# MSMEG_1108 Hydrolase, alpha/beta fold family protein, Mycolicibacterium smegmatis

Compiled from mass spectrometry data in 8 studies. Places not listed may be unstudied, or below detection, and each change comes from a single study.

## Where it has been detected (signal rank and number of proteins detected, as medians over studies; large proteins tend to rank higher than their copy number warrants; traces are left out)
cultured cells | #620 of 2800 (7 studies, 59 to 1100)

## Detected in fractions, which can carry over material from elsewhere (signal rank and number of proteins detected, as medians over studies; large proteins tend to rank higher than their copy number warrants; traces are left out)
cultured cells, soluble fraction | #450 of 1600 (1 study)
cultured cells, ribosomes | #720 of 3100 (1 study)